== Salmo salar 40S ribosomal protein S18 (RPS18) ==

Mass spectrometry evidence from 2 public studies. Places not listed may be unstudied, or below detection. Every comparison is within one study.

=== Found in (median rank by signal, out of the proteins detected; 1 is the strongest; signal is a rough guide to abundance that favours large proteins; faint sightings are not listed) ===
pituitary gland: rank 50 of 9400 (1 study)
telencephalon: rank 180 of 9700 (1 study)
optic tectum: rank 480 of 9400 (1 study)
cerebellum: rank 540 of 9300 (1 study)
medulla oblongata: rank 670 of 9100 (1 study)
skin mucus: rank 230 of 860 (1 study)